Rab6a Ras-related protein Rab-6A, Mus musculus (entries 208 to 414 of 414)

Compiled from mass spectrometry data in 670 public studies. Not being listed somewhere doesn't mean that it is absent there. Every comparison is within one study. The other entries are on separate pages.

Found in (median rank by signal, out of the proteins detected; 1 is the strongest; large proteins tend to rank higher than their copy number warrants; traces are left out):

* natural killer cells [rank 1100 of 4600 (2 studies, 670 to 1500)]
* ovary [rank 1300 of 6900 (2 studies, 980 to 1700)]
* ML-1 cells [rank 1300 of 7000 (1 study)]
* bone marrow inflammatory monocytes [rank 1300 of 6700 (1 study)]
* heart [rank 1100 of 4500 (21 studies, middle half 910 to 1300)]
* C2C12 myoblasts [rank 680 of 1700 (1 study)]
* γδT17 cells [rank 1300 of 6100 (1 study)]
* sciatic nerve [rank 970 of 3300 (3 studies, 930 to 1800)]
* E0771 cells [rank 1300 of 6000 (1 study)]
* intestine [rank 1500 of 7600 (3 studies, 990 to 2000)]
* blood basophils [rank 1000 of 3700 (1 study)]
* hepatocytes [rank 1100 of 3900 (5 studies, 400 to 2600)]
* pluripotent stem cells [rank 1400 of 7000 (1 study)]
* brain endothelial cells [rank 1000 of 3700 (4 studies, 480 to 2500)]
* cortical GFP-negative cells [rank 1100 of 3900 (2 studies, 650 to 1500)]
* synovial fluid [rank 770 of 2000 (1 study)]
* CLU177 cells [rank 1100 of 4100 (1 study)]
* naive CD8+ T cells [rank 1200 of 4700 (2 studies, 730 to 1700)]
* soleus muscle [rank 1300 of 5000 (2 studies, 880 to 1600)]
* intestinal smooth muscle [rank 560 of 960 (1 study)]
* triceps brachii muscle [rank 820 of 2000 (1 study)]
* immortalized bone marrow-derived macrophages [rank 1400 of 5400 (2 studies, 740 to 2000)]
* kidney glomerulus [rank 1700 of 8800 (1 study)]
* neural progenitor cells [rank 1300 of 4600 (2 studies, 1200 to 1400)]
* Th17 cells [rank 1300 of 4600 (2 studies, 1000 to 1500)]
* kidney tubules [rank 1500 of 6100 (2 studies, 1100 to 1800)]
* muscle stem cells [rank 1400 of 5900 (2 studies, 1400 to 1500)]
* Hoxb8-FL cells [rank 980 of 2600 (1 study)]
* liver [rank 1400 of 5200 (67 studies, middle half 1100 to 1800)]
* posterior presomitic mesoderm [rank 1700 of 7400 (1 study)]
* olfactory bulb [rank 1400 of 5200 (2 studies, 710 to 2100)]
* alveolar type 2 cells [rank 1200 of 3700 (1 study)]
* aortic root [rank 990 of 2400 (1 study)]
* anterior presomitic mesoderm [rank 1700 of 7500 (1 study)]
* cardiac outflow tract [rank 1600 of 6200 (1 study)]
* primary hepatocytes [rank 1400 of 4900 (2 studies, 950 to 2000)]
* cardiomyocytes [rank 1300 of 3900 (2 studies, 790 to 1800)]
* lens [rank 1200 of 3100 (2 studies, 940 to 1400)]
* activated B cells [rank 1900 of 7800 (2 studies, 1800 to 2000)]
* somites [rank 1800 of 7500 (1 study)]
* gastrocnemius muscle [rank 1300 of 3400 (5 studies, 640 to 1700)]
* ventral tegmental area [rank 1200 of 3200 (1 study)]
* lymph node T cells [rank 1800 of 7000 (1 study)]
* skeletal muscle [rank 1400 of 3700 (10 studies, middle half 1300 to 1600)]
* hippocampal CA pyramidal cell layer [rank 1400 of 3800 (1 study)]
* intestinal crypts [rank 1400 of 3800 (2 studies, 200 to 2700)]
* B cells [rank 2000 of 6800 (2 studies, 580 to 3400)]
* TtT/GF cells [rank 1100 of 2000 (1 study)]
* prefrontal cortex [rank 2000 of 5600 (4 studies, 800 to 2200)]
* Pfa1 embryonic fibroblasts [rank 1400 of 2800 (1 study)]
* T cells [rank 2000 of 5700 (2 studies, 1400 to 2600)]
* hippocampal slice culture [rank 1100 of 1700 (1 study)]
* dorsal root ganglion macrophages [rank 1200 of 1900 (1 study)]
* tibialis anterior muscle [rank 1500 of 3000 (1 study)]
* blood plasma [rank 1400 of 2400 (1 study)]
* tendon [rank 1400 of 2300 (1 study)]
* NSC-34 cells [rank 2300 of 6300 (1 study)]
* cortical astrocytes [rank 2400 of 6500 (1 study)]
* motor cortex [rank 1400 of 2100 (1 study)]
* muscle satellite cells [rank 1600 of 2700 (1 study)]
* T-cell blasts [rank 2000 of 4100 (1 study)]
* dentate gyrus granule cell layer [rank 1900 of 3700 (1 study)]
* alveolar macrophages [rank 2100 of 4000 (1 study)]
* podocytes [rank 2600 of 5500 (2 studies, 120 to 5000)]
* peripheral nerve [rank 2000 of 2900 (1 study)]
* lineage-negative bone marrow cells [rank 2300 of 4000 (1 study)]
* N9 microglia [rank 3000 of 6300 (1 study)]
* B16-F10 cells [rank 3300 of 7400 (1 study)]
* muscle [rank 2400 of 3500 (1 study)]
* MH22a cells [rank 3300 of 6300 (1 study)]
* embryo head [rank 3800 of 7400 (1 study)]

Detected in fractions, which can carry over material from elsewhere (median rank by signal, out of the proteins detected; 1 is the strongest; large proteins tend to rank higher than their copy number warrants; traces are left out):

* E0771 LM2 cells, plasma membrane [rank 29 of 3300 (1 study)]
* small intestinal epithelial cells, membranes [rank 93 of 6400 (1 study)]
* striatum, synaptic membranes [rank 74 of 2400 (1 study)]
* bone marrow-derived macrophages, phagosomes [rank 87 of 2100 (1 study)]
* dental epithelium, cytoplasm [rank 70 of 790 (1 study)]
* hepatic stellate cells, membranes [rank 160 of 3900 (1 study)]
* cerebral cortex, cytosol [rank 240 of 8200 (1 study)]
* hippocampus, cytosol [rank 240 of 7800 (1 study)]
* brain, extracellular vesicles [rank 120 of 2100 (3 studies, 85 to 1000)]
* dermal microvascular endothelial cells, extracellular vesicles [rank 160 of 3300 (1 study)]
* mesothelial cells, membranes [rank 220 of 6000 (1 study)]
* dental epithelium, nucleus [rank 130 of 2000 (1 study)]
* bone marrow, membranes [rank 290 of 8500 (1 study)]
* sciatic nerve, myelin [rank 110 of 1000 (1 study)]
* retina, membranes [rank 240 of 4200 (1 study)]
* synaptosomes [rank 210 of 2300 (2 studies, 210 to 220)]
* striatum, synaptosomes [rank 450 of 7800 (1 study)]
* brain, RNA-bound proteins (XRNAX) [rank 130 of 670 (1 study)]
* blood serum, LDL [rank 100 of 400 (1 study)]
* blood serum, chylomicrons [rank 93 of 320 (1 study)]
* B16-F10 cells, extracellular vesicles [rank 210 of 1400 (2 studies, 89 to 340)]
* MIN6 cells, culture medium [rank 190 of 1100 (1 study)]
* brain, myelin [rank 240 of 1600 (1 study)]
* C2C12 cells, cytoplasm [rank 500 of 6900 (1 study)]
* K7M2 cells, extracellular vesicles [rank 160 of 700 (1 study)]
* brain endothelial cells, extracellular vesicles [rank 440 of 4900 (1 study)]
* neocortex, polysomes [rank 280 of 2000 (1 study)]
* intestine, integral membranes [rank 290 of 1900 (1 study)]
* brain and spinal cord, myelin [rank 440 of 4400 (1 study)]
* brain, synaptoneurosomes [rank 440 of 4300 (1 study)]
* cortical neurons, membranes [rank 330 of 1900 (1 study)]
* hippocampus, synaptosomes [rank 480 of 3900 (6 studies, 360 to 1100)]
* cytotoxic T cells, extracellular vesicles [rank 300 of 1500 (1 study)]
* TKE2 cells, extracellular vesicles [rank 280 of 1200 (1 study)]
* cerebral cortex, synaptosomes [rank 670 of 6400 (2 studies, 360 to 980)]
* B16-F1 cells, extracellular vesicles [rank 320 of 1500 (1 study)]
* cerebral cortex, synaptoneurosomes [rank 640 of 5500 (2 studies, 330 to 940)]
* GT1-7 cells, light organelle pellet [rank 540 of 3500 (1 study)]
* heart, membranes [rank 560 of 3800 (2 studies, 160 to 960)]
* cortical neuron neurites, neurites [rank 620 of 4500 (1 study)]
* heart left ventricle, soluble fraction [rank 570 of 3800 (1 study)]
* J774 macrophages, light membranes [rank 540 of 3100 (1 study)]
* brown adipocytes, mitochondria [rank 560 of 3200 (1 study)]
* brain, mitochondria [rank 560 of 3100 (1 study)]
* spleen, integral membranes [rank 470 of 2200 (1 study)]
* B16-F1R2 cells, extracellular vesicles [rank 390 of 1500 (1 study)]
* heart, mitochondria [rank 470 of 2100 (2 studies, 280 to 660)]
* tail tendon, soluble fraction [rank 520 of 2600 (1 study)]
* forebrain, integral membranes [rank 460 of 1900 (1 study)]
* neocortex, 80S ribosomes [rank 500 of 2200 (1 study)]
* lung, integral membranes [rank 500 of 2200 (1 study)]
* GT1-7 cells, mitochondria [rank 640 of 3400 (1 study)]
* bone marrow neutrophils, neutrophil extracellular traps [rank 750 of 4600 (1 study)]
* brain, membranes [rank 710 of 4000 (2 studies, 520 to 890)]
* urinary bladder, integral membranes [rank 500 of 1800 (1 study)]
* astrocytes, culture medium [rank 680 of 3400 (1 study)]
* lung, extracellular vesicles [rank 710 of 3600 (1 study)]
* hippocampus, P2 membrane fraction [rank 630 of 2900 (1 study)]
* cortical neuron soma, soma [rank 910 of 5800 (1 study)]
* C2C12 cells, nucleus [rank 920 of 5800 (1 study)]
* spinal cord, insoluble fraction [rank 750 of 3800 (1 study)]
* kidney, extracted fraction [rank 590 of 2300 (1 study)]
* mesothelial cells, cytosol [rank 830 of 4200 (1 study)]
* small intestinal epithelial cells, cytosol [rank 900 of 4900 (1 study)]
* frontal cortex, synaptosomes [rank 700 of 3000 (1 study)]
* bone marrow neutrophils, neutrophil extracellular traps (Mus musculus with SFTS virus) [rank 900 of 4200 (1 study)]
* pancreas, soluble fraction [rank 900 of 4000 (1 study)]
* prefrontal cortex, synaptic membranes [rank 840 of 3100 (1 study)]
* skeletal muscle, soluble fraction [rank 840 of 3100 (1 study)]
* lung, nuclear extract [rank 1300 of 7400 (1 study)]
* cerebellum, synaptic membranes [rank 890 of 3000 (1 study)]
* kidney, nuclear extract [rank 1400 of 7200 (1 study)]
* liver, cytoplasm [rank 1400 of 6600 (1 study)]
* bone marrow, cytoplasm [rank 1600 of 7300 (1 study)]
* inferior colliculus, synaptosome-enriched P2 fraction [rank 1300 of 4700 (1 study)]
* gonadal white adipocytes, culture medium [rank 2000 of 6900 (1 study)]
* brain microvessels, microvascular fragments [rank 2400 of 9100 (1 study)]

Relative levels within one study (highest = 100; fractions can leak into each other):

* left atrium 100, right atrium 93, right ventricle 66, left ventricle 45
* brain 100, kidney 52, liver 46
* lung 100, kidney 62, spleen 23, thymus 15
* cultured microglia 100, microglia 61, BV-2 cells 35
* brain 100, kidney 43, liver 40
* brain 100, lung 82, large intestine 65, stomach 54, down to skeletal muscle 14
* fractions of 4T1 cells: large extracellular vesicles 100, small extracellular vesicles 89, blebbisomes 86, 2800 g pellet 68, down to motile vesicles 25

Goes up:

* primary B cells from mouse lymph nodes, activated in culture; rapamycin vs no rapamycin, both with anti-IgM + anti-CD40 + IL-4: 1.6-fold (n=3)
* splenic CD23+ B cells from mice, purified and stimulated in vitro; TLR9 ligand added vs none, in wild-type B cells stimulated with anti-IgM and anti-CD40: 1.6-fold (n=4)
* splenic CD23+ B cells from mice, purified and stimulated in vitro; TLR9 ligand added vs none, in Rock1 knockout B cells stimulated with anti-IgM and anti-CD40: 1.6-fold (n=4)
* neutrophils differentiated from mouse Hoxb8 cells for 4 days vs mouse Hoxb8 cell-derived progenitors, before differentiation; day 4 neutrophils vs day 0 progenitors, control cells: 4.9-fold (n=3)
* immortalized bone-marrow-derived macrophages from mice; Pam3CSK4 (100 ng/mL, 6 h) vs untreated: 1.6-fold (n=3)
* mitochondria isolated from liver of adult C3H/HeJ mice; DEN-induced tumor vs saline-treated liver: 2.7-fold (n=8)
* mitochondria isolated from liver of adult C3H/HeJ mice; DEN-induced tumor vs nontumor tissue of DEN-treated mice: 1.7-fold (n=9)
* cytoplasmic fraction of livers from 3-month-old C57BL/6 mice; hepatocyte-specific Atg7 knockout vs control: 2.2-fold
* cytoplasmic fraction of livers from 3-month-old C57BL/6 mice; hepatocyte Atg7 knockout with p62 S351A vs control: 1.8-fold
* cytoplasmic fraction of livers from 3-month-old C57BL/6 mice; hepatocyte Atg7 knockout with p62 T352A vs control: 1.9-fold
* matrix vesicles isolated from extracellular matrix of MC3T3-E1 mouse osteoblast cultures; day 21 vs day 7 of osteogenic differentiation: 2.2-fold (n=3)
* mouse embryonic fibroblast (MEF) cells; osmotic stress (sucrose 450 mosm/L, 24 h) vs control medium, both mock transfected: 1.6-fold (n=5)
* neocortex lysate of CD-1 mice; E15.5 vs E14: 1.7-fold (n=3)
* primary hepatocytes isolated from liver of adult male C57BL/6NTac mice and 2D-cultured vs liver of adult male C57BL/6NTac mice; 24 h 2D culture of primary hepatocytes vs whole liver: quantified only in Cultured 24 h (n=8)
* tibialis anterior skeletal muscle of adult mice; p300/CBP double knockout (day 5) vs wild type: 1.4-fold (n=3)
* sorted male germ cells from mouse testis; zygotene vs leptotene spermatocytes: 2.4-fold (n=3)
* sorted male germ cells from mouse testis; early diplotene vs late pachytene spermatocytes: 1.7-fold (n=3)

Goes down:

* SILAC heavy-labelled mouse MIN6 insulinoma cells; lean-mouse adipocyte EVs (ultracentrifugation) vs vehicle: 1.7-fold (n=4)
* superior mesenteric artery of 14-week-old mice; smooth muscle-specific LRP1 knockout vs wild type: 1.5-fold (n=4)

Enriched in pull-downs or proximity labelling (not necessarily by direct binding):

* streptavidin pull-downs of V5-FZD4-BioID from mouse bEnd.3 brain endothelial cells vs streptavidin pull-downs of GFP-BioID from mouse bEnd.3 brain endothelial cells; FZD4-BioID pull-down vs GFP-BioID pull-down: 3.4-fold (n=2)
* streptavidin pull-downs of biotinylated proteins from BV-2 mouse microglia expressing TurboID alone vs streptavidin pull-downs of biotinylated proteins from untransduced BV-2 mouse microglia; TurboID-expressing cells vs untransduced cells, both with biotin and PBS: 2.4-fold (n=3)
* anti-GR ChIP pull-downs from mouse embryonic fibroblasts; anti-GR pull-down vs IgG pull-down, in wild-type cells: quantified only in wild-type GR (n=3)
* EU-RNA click-chemistry pull-downs from mouse embryonic stem cells; EU-labelled vs no-EU control, 0 h of NANOG degradation: quantified only in EU 0 h (n=3)
* EU-RNA click-chemistry pull-downs from mouse embryonic stem cells; EU-labelled vs no-EU control, 2 h of NANOG degradation: quantified only in EU 2 h (n=3)
* immunoprecipitations from nuclear extracts of mouse E14 embryonic stem cells; anti-SUZ12 IP vs IgG control IP: quantified only in SUZ12 WT (n=3)
* immunoprecipitations from nuclear extracts of mouse E14 embryonic stem cells; anti-JARID2 IP vs IgG control IP: quantified only in JARID2 WT (n=3)
* streptavidin pull-downs from striatum of adult mice with APEX2 expressed in dopaminergic neurons; APEX2 labeling vs APEX2-negative control: 15-fold (n=4)

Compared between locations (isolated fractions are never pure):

* extracellular vesicles from mouse 4T1 breast cancer cells; MoVes vs small EVs: 3-fold lower (n=3)
* extracellular vesicles from mouse 4T1 breast cancer cells; MoVes vs large EVs: 4.4-fold lower (n=3)
* Mus musculus; isolated brain endothelial cells vs full brain tissue: 3.9-fold lower (n=4)
* Mus musculus; GFP-positive interneurons vs GFP-negative cells, both from sham mice: 2-fold higher (n=6)
* Mus musculus; kidney vs brain: 2-fold lower (n=2)
* Mus musculus; kidney vs brain: 2.4-fold lower (n=2)
* Mus musculus nuclear extract; kidney vs liver, ZT4: 1.8-fold higher (n=3)
* heart tissue of mice; left atrium vs left ventricle: 2.2-fold higher (n=3)
* Mus musculus; liver vs brain: 2.2-fold lower (n=2)
* Mus musculus; liver vs brain: 2.5-fold lower (n=2)
* Mus musculus membranes; lung vs liver: 4.2-fold higher (n=3)
* Mus musculus nuclear extract; lung vs liver, ZT7: 3.2-fold higher (n=3)
* mouse neural stem cells; nucleus vs whole cell input: 1.5-fold lower (n=4)
* Mus musculus; podocytes vs endothelial cells: 1.6-fold higher (n=5)
* Mus musculus T-cell blasts; TIS vs parental cell lysate: 2-fold higher (n=3)
* Mus musculus T-cell blasts; exosomes vs parental cell lysate: 3.4-fold higher (n=3)
* Mus musculus T-cell blasts; TIS vs parental cell lysate: 2.7-fold higher (n=3)
* Mus musculus T-cell blasts; exosomes vs parental cell lysate: 3.1-fold higher (n=3)
* Mus musculus; thymus vs spleen: 1.9-fold lower (n=3)

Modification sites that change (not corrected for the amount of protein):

* S137 phosphorylation (P35279): quiescent primary lung fibroblasts from mice, grown to confluence in culture; 32 °C vs 37 °C, both in 350 mOsm/l medium: 1.5-fold lower (n=2)
* S184 phosphorylation (P35279): ULK1/ULK2 double knockout mouse embryonic fibroblasts; HBSS starvation (1 h) vs fed DMEM, in ULK1-re-expressing cells: 2.2-fold higher (n=5)
* S184 phosphorylation (P35279): ULK1/ULK2 double knockout mouse embryonic fibroblasts; human ULK1 re-expression vs vector control, both starved in HBSS: 3.3-fold higher (n=5)
* S184 phosphorylation (P35279): liver of mice; long-acting glucagon analogue vs vehicle, chow diet: 1.7-fold lower (n=4)
* S2 phosphorylation (P35279): mouse NMuMG mammary epithelial cells stably expressing the indicated construct; Fgfr2 lacking exon 18 vs full-length Fgfr2: 2-fold higher (n=4)
* S2 phosphorylation (P35279): mouse NMuMG mammary epithelial cells stably expressing the indicated construct; Fgfr2 lacking exon 18 fused to Bicc1 vs full-length Fgfr2 fused to Bicc1: 2-fold higher (n=3)